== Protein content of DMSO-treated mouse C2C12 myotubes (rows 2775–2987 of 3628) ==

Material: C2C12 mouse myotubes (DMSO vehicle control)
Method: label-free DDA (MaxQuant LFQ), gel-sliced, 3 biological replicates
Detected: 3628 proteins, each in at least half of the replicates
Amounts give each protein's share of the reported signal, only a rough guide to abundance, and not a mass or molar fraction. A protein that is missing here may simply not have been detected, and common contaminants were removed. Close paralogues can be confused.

2775. Exoc2 – Exocyst complex component 2 — 16 ppm
2776. Clpx – ATP-dependent clpX-like chaperone, mitochondrial — 16 ppm
2777. Nup107 – Nuclear pore complex protein Nup107 — 16 ppm
2778. Palm – Paralemmin-1 — 16 ppm
2779. Cpsf7 – Cleavage and polyadenylation specificity factor subunit 7 — 16 ppm
2780. Strip1 – Striatin-interacting protein 1 — 16 ppm
2781. Trim32 – E3 ubiquitin-protein ligase TRIM32 — 16 ppm
2782. Ero1a – ERO1-like protein alpha — 16 ppm
2783. Ncbp1 – Nuclear cap-binding protein subunit 1 — 16 ppm
2784. Aaas – Aladin — 16 ppm
2785. Akap13 – A-kinase anchor protein 13 — 16 ppm
2786. Larp4 – La-related protein 4 — 16 ppm
2787. Agpat1 – 1-acyl-sn-glycerol-3-phosphate acyltransferase alpha — 16 ppm
2788. Cog2 – Conserved oligomeric Golgi complex subunit 2 — 16 ppm
2789. Stambp – STAM-binding protein — 16 ppm
2790. Phactr4 – Phosphatase and actin regulator 4 — 16 ppm
2791. Cdh15 – Cadherin-15 — 16 ppm
2792. Cdk5rap3 – CDK5 regulatory subunit-associated protein 3 — 16 ppm
2793. Mtnd4 – NADH-ubiquinone oxidoreductase chain 4 — 16 ppm
2794. Snx8 – Sorting nexin-8 — 16 ppm
2795. Dph5 – Diphthine methyl ester synthase — 16 ppm
2796. Hspa13 – Heat shock 70 kDa protein 13 — 16 ppm
2797. Psme3ip1 – PSME3-interacting protein — 16 ppm
2798. Smpd2 – Sphingomyelin phosphodiesterase 2 — 16 ppm
2799. Camsap1 – Calmodulin-regulated spectrin-associated protein 1 — 16 ppm
2800. Nherf2 – Na(+)/H(+) exchange regulatory cofactor NHE-RF2 — 15 ppm
2801. Eipr1 – EARP and GARP complex-interacting protein 1 — 15 ppm
2802. Cuedc1 – CUE domain-containing protein 1 — 15 ppm
2803. Cnn1 – Calponin-1 — 15 ppm
2804. Tmtc3 – Protein O-mannosyl-transferase TMTC3 — 15 ppm
2805. Tbcc – Tubulin-specific chaperone C — 15 ppm
2806. Txndc15 – Thioredoxin domain-containing protein 15 — 15 ppm
2807. Vps13a – Intermembrane lipid transfer protein VPS13A — 15 ppm
2808. Ppp6r3 – Serine/threonine-protein phosphatase 6 regulatory subunit 3 — 15 ppm
2809. Fam20c – Extracellular serine/threonine protein kinase FAM20C — 15 ppm
2810. Dnajb2 – DnaJ homolog subfamily B member 2 — 15 ppm
2811. Prxl2c – Peroxiredoxin-like 2C — 15 ppm
2812. Ufl1 – E3 UFM1-protein ligase 1 — 15 ppm
2813. Ewsr1 – RNA-binding protein EWS — 15 ppm
2814. Col3a1 – Collagen alpha-1(III) chain — 15 ppm
2815. Ppp1r8 – Nuclear inhibitor of protein phosphatase 1 — 15 ppm
2816. Nop16 – Nucleolar protein 16 — 15 ppm
2817. Oxsm – 3-oxoacyl-[acyl-carrier-protein] synthase, mitochondrial — 15 ppm
2818. Nop56 – Nucleolar protein 56 — 15 ppm
2819. Cdc16 – Cell division cycle protein 16 homolog — 15 ppm
2820. Myorg – Myogenesis-regulating glycosidase — 15 ppm
2821. Glyr1 – Cytokine-like nuclear factor N-PAC — 15 ppm
2822. Gga1 – ADP-ribosylation factor-binding protein GGA1 — 15 ppm
2823. Mcl1 – Induced myeloid leukemia cell differentiation protein Mcl-1 homolog — 15 ppm
2824. Dtna – Dystrobrevin alpha — 15 ppm
2825. Rbm10 – RNA-binding protein 10 — 15 ppm
2826. Fut8 – Alpha-(1,6)-fucosyltransferase — 15 ppm
2827. Zfyve26 – Zinc finger FYVE domain-containing protein 26 — 15 ppm
2828. Ampd2 – AMP deaminase 2 — 15 ppm
2829. Coro7 – Coronin-7 — 15 ppm
2830. Ppp4r2 – Serine/threonine-protein phosphatase 4 regulatory subunit 2 — 15 ppm
2831. Ears2 – Nondiscriminating glutamyl-tRNA synthetase EARS2, mitochondrial — 15 ppm
2832. Relch – RAB11-binding protein RELCH — 15 ppm
2833. Runx1 – Runt-related transcription factor 1 — 15 ppm
2834. Hacd3 – Very-long-chain (3R)-3-hydroxyacyl-CoA dehydratase 3 — 15 ppm
2835. Spats2 – Spermatogenesis-associated serine-rich protein 2 — 15 ppm
2836. Sf3a3 – Splicing factor 3A subunit 3 — 15 ppm
2837. Ptbp3 – Polypyrimidine tract-binding protein 3 — 15 ppm
2838. Neu1 – Sialidase-1 — 15 ppm
2839. Mrps9 – Small ribosomal subunit protein uS9m — 15 ppm
2840. Cog6 – Conserved oligomeric Golgi complex subunit 6 — 15 ppm
2841. Sco1 – Protein SCO1 homolog, mitochondrial — 15 ppm
2842. Smyd3 – Histone-lysine N-methyltransferase SMYD3 — 15 ppm
2843. Cstf2/Cstf2t – Cleavage stimulation factor subunit 2 — 15 ppm
2844. Nt5m – 5'(3')-deoxyribonucleotidase, mitochondrial — 15 ppm
2845. Dda1 – DET1- and DDB1-associated protein 1 — 15 ppm
2846. Mtif3 – Translation initiation factor IF-3, mitochondrial — 15 ppm
2847. Msi2 – RNA-binding protein Musashi homolog 2 — 15 ppm
2848. Dennd10 – DENN domain-containing protein 10 — 15 ppm
2849. Samd4a – Protein Smaug homolog 1 — 14 ppm
2850. Exoc3 – Exocyst complex component 3 — 14 ppm
2851. Uba6 – Ubiquitin-like modifier-activating enzyme 6 — 14 ppm
2852. Cdc123 – Translation initiation factor eIF2 assembly protein — 14 ppm
2853. Kifap3 – Kinesin-associated protein 3 — 14 ppm
2854. Tsr1 – Pre-rRNA-processing protein TSR1 homolog — 14 ppm
2855. Tbc1d23 – TBC1 domain family member 23 — 14 ppm
2856. Snrnp40 – U5 small nuclear ribonucleoprotein 40 kDa protein — 14 ppm
2857. Otud4 – OTU domain-containing protein 4 — 14 ppm
2858. Aqr – RNA helicase aquarius — 14 ppm
2859. Dus3l – tRNA-dihydrouridine(47) synthase [NAD(P)(+)]-like — 14 ppm
2860. Mcm3 – DNA replication licensing factor MCM3 — 14 ppm
2861. Tmem161a – Transmembrane protein 161A — 14 ppm
2862. Tcaf2 – TRPM8 channel-associated factor 2 — 14 ppm
2863. Dtd1 – D-aminoacyl-tRNA deacylase 1 — 14 ppm
2864. Slc25a46 – Mitochondrial outer membrane protein SLC25A46 — 14 ppm
2865. Cog7 – Conserved oligomeric Golgi complex subunit 7 — 14 ppm
2866. Alg2 – Alpha-1,3/1,6-mannosyltransferase ALG2 — 14 ppm
2867. Pdk1 – [Pyruvate dehydrogenase (acetyl-transferring)] kinase isozyme 1, mitochondrial — 14 ppm
2868. Pald1 – Paladin — 14 ppm
2869. Rdh5 – Retinol dehydrogenase 5 — 14 ppm
2870. Zswim8 – Zinc finger SWIM domain-containing protein 8 — 14 ppm
2871. Crlf3 – Cytokine receptor-like factor 3 — 14 ppm
2872. Mvk – Mevalonate kinase — 14 ppm
2873. Pex16 – Peroxisomal membrane protein PEX16 — 14 ppm
2874. Eif3h – Eukaryotic translation initiation factor 3 subunit H — 14 ppm
2875. Usp10 – Ubiquitin carboxyl-terminal hydrolase 10 — 14 ppm
2876. Nrbp1 – Nuclear receptor-binding protein — 14 ppm
2877. Pde12 – 2',5'-phosphodiesterase 12 — 14 ppm
2878. Stn1 – CST complex subunit STN1 — 14 ppm
2879. Mms19 – MMS19 nucleotide excision repair protein homolog — 14 ppm
2880. Wdr37 – WD repeat-containing protein 37 — 14 ppm
2881. Hbs1l – HBS1-like protein — 14 ppm
2882. Pde4d – 3',5'-cyclic-AMP phosphodiesterase 4D — 14 ppm
2883. Mcm3ap – Germinal-center associated nuclear protein — 14 ppm
2884. Map4k4 – Mitogen-activated protein kinase kinase kinase kinase 4 — 14 ppm
2885. Pdpr – Pyruvate dehydrogenase phosphatase regulatory subunit, mitochondrial — 14 ppm
2886. Vac14 – Protein VAC14 homolog — 14 ppm
2887. Elp4 – Elongator complex protein 4 — 14 ppm
2888. Exosc8 – Exosome complex component RRP43 — 14 ppm
2889. Cc2d1a – Coiled-coil and C2 domain-containing protein 1A — 14 ppm
2890. Exoc5 – Exocyst complex component 5 — 14 ppm
2891. Nucb2 – Nucleobindin-2 — 14 ppm
2892. Sh3pxd2a – SH3 and PX domain-containing protein 2A — 14 ppm
2893. Filip1 – Filamin-A-interacting protein 1 — 14 ppm
2894. Vps16 – Vacuolar protein sorting-associated protein 16 homolog — 14 ppm
2895. Nup58 – Nucleoporin p58/p45 — 14 ppm
2896. Armcx2 – Armadillo repeat-containing X-linked protein 2 — 14 ppm
2897. Dglucy – D-glutamate cyclase, mitochondrial — 14 ppm
2898. Glt8d1 – Glycosyltransferase 8 domain-containing protein 1 — 14 ppm
2899. Nck2 – Cytoplasmic protein NCK2 — 14 ppm
2900. B4galt7 – Beta-1,4-galactosyltransferase 7 — 14 ppm
2901. Kiaa1671 – Uncharacterized protein KIAA1671 — 14 ppm
2902. Nadk2 – NAD kinase 2, mitochondrial — 14 ppm
2903. Txnrd2 – Thioredoxin reductase 2, mitochondrial — 14 ppm
2904. Irf2bpl – Probable E3 ubiquitin-protein ligase IRF2BPL — 14 ppm
2905. Acsl4 – Long-chain-fatty-acid--CoA ligase 4 — 14 ppm
2906. Uprt – Uracil phosphoribosyltransferase homolog — 14 ppm
2907. Fntb – Protein farnesyltransferase subunit beta — 14 ppm
2908. Stt3b – Dolichyl-diphosphooligosaccharide--protein glycosyltransferase subunit STT3B — 14 ppm
2909. Ubr2 – E3 ubiquitin-protein ligase UBR2 — 14 ppm
2910. Rrm1 – Ribonucleoside-diphosphate reductase large subunit — 14 ppm
2911. Heatr6 – HEAT repeat-containing protein 6 — 14 ppm
2912. Luc7l3 – Luc7-like protein 3 — 14 ppm
2913. Scaf8 – SR-related and CTD-associated factor 8 — 13 ppm
2914. Ankrd17 – Ankyrin repeat domain-containing protein 17 — 13 ppm
2915. Cog5 – Conserved oligomeric Golgi complex subunit 5 — 13 ppm
2916. Fbxo22 – F-box only protein 22 — 13 ppm
2917. Hat1 – Histone acetyltransferase type B catalytic subunit — 13 ppm
2918. Grsf1 – G-rich sequence factor 1 — 13 ppm
2919. Padi2 – Protein-arginine deiminase type-2 — 13 ppm
2920. Ranbp10 – Ran-binding protein 10 — 13 ppm
2921. Bag5 – BAG family molecular chaperone regulator 5 — 13 ppm
2922. Calcoco1 – Calcium-binding and coiled-coil domain-containing protein 1 — 13 ppm
2923. Coq8b – Atypical kinase COQ8B, mitochondrial — 13 ppm
2924. Phldb1 – Pleckstrin homology-like domain family B member 1 — 13 ppm
2925. Crot – Peroxisomal carnitine O-octanoyltransferase — 13 ppm
2926. Arhgef12 – Rho guanine nucleotide exchange factor 12 — 13 ppm
2927. Man2a1 – Alpha-mannosidase 2 — 13 ppm
2928. Dhps – Deoxyhypusine synthase — 13 ppm
2929. Suclg2 – Succinate--CoA ligase [GDP-forming] subunit beta, mitochondrial — 13 ppm
2930. Adissp – Adipose-secreted signaling protein — 13 ppm
2931. Gbe1 – 1,4-alpha-glucan-branching enzyme — 13 ppm
2932. Prrc2b – Protein PRRC2B — 13 ppm
2933. Zng1 – Zinc-regulated GTPase metalloprotein activator 1 — 13 ppm
2934. Erap1 – Endoplasmic reticulum aminopeptidase 1 — 13 ppm
2935. Trim3 – Tripartite motif-containing protein 3 — 13 ppm
2936. Rps6ka3 – Ribosomal protein S6 kinase alpha-3 — 13 ppm
2937. Ipo8 – Importin-8 — 13 ppm
2938. Lsm14a – Protein LSM14 homolog A — 13 ppm
2939. Smad1/Smad5 – Mothers against decapentaplegic homolog 1 — 13 ppm
2940. Wasl – Actin nucleation-promoting factor WASL — 13 ppm
2941. Vps18 – Vacuolar protein sorting-associated protein 18 homolog — 13 ppm
2942. Trip10 – Cdc42-interacting protein 4 — 13 ppm
2943. Rbm42 – RNA-binding protein 42 — 13 ppm
2944. Fndc3b – Fibronectin type III domain-containing protein 3B — 13 ppm
2945. Swap70 – Switch-associated protein 70 — 13 ppm
2946. Dnajb1 – DnaJ homolog subfamily B member 1 — 13 ppm
2947. Mblac2 – Acyl-coenzyme A thioesterase MBLAC2 — 13 ppm
2948. Dgat1 – Diacylglycerol O-acyltransferase 1 — 13 ppm
2949. Slc29a1 – Equilibrative nucleoside transporter 1 — 13 ppm
2950. Nup98 – Nuclear pore complex protein Nup98-Nup96 — 13 ppm
2951. Slc4a7 – Sodium bicarbonate cotransporter 3 — 13 ppm
2952. Nampt – Nicotinamide phosphoribosyltransferase — 13 ppm
2953. Eps15 – Epidermal growth factor receptor substrate 15 — 13 ppm
2954. Ano10 – Anoctamin-10 — 13 ppm
2955. Plcg2 – 1-phosphatidylinositol 4,5-bisphosphate phosphodiesterase gamma-2 — 13 ppm
2956. Lias – Lipoyl synthase, mitochondrial — 13 ppm
2957. Dnm1 – Dynamin-1 — 13 ppm
2958. Ufsp2 – Ufm1-specific protease 2 — 13 ppm
2959. Glmn – Glomulin — 13 ppm
2960. Pum1 – Pumilio homolog 1 — 13 ppm
2961. Nup214 – Nuclear pore complex protein Nup214 — 13 ppm
2962. Caprin1 – Caprin-1 — 13 ppm
2963. Trip6 – Thyroid receptor-interacting protein 6 — 13 ppm
2964. Mcm2 – DNA replication licensing factor MCM2 — 13 ppm
2965. Cpsf3 – Cleavage and polyadenylation specificity factor subunit 3 — 13 ppm
2966. Sntb2 – Beta-2-syntrophin — 13 ppm
2967. Tmem192 – Transmembrane protein 192 — 13 ppm
2968. Adh7 – All-trans-retinol dehydrogenase [NAD(+)] ADH7 — 13 ppm
2969. Wdr13 – WD repeat-containing protein 13 — 12 ppm
2970. Armc8 – Armadillo repeat-containing protein 8 — 12 ppm
2971. Dlgap4 – Disks large-associated protein 4 — 12 ppm
2972. Stim1 – Stromal interaction molecule 1 — 12 ppm
2973. Rbm27 – RNA-binding protein 27 — 12 ppm
2974. Sart1 – U4/U6.U5 tri-snRNP-associated protein 1 — 12 ppm
2975. Pds5b – Sister chromatid cohesion protein PDS5 homolog B — 12 ppm
2976. Polr1c – DNA-directed RNA polymerases I and III subunit RPAC1 — 12 ppm
2977. Smpd4 – Sphingomyelin phosphodiesterase 4 — 12 ppm
2978. Smyd2 – N-lysine methyltransferase SMYD2 — 12 ppm
2979. Mettl13 – eEF1A lysine and N-terminal methyltransferase — 12 ppm
2980. Aup1 – Lipid droplet-regulating VLDL assembly factor AUP1 — 12 ppm
2981. Xrcc5 – X-ray repair cross-complementing protein 5 — 12 ppm
2982. Bysl – Bystin — 12 ppm
2983. Bpnt1 – 3'(2'),5'-bisphosphate nucleotidase 1 — 12 ppm
2984. Ddx21 – Nucleolar RNA helicase 2 — 12 ppm
2985. Ptk2 – Focal adhesion kinase 1 — 12 ppm
2986. Mon1a – Vacuolar fusion protein MON1 homolog A — 12 ppm
2987. Acsl1 – Long-chain-fatty-acid--CoA ligase 1 — 12 ppm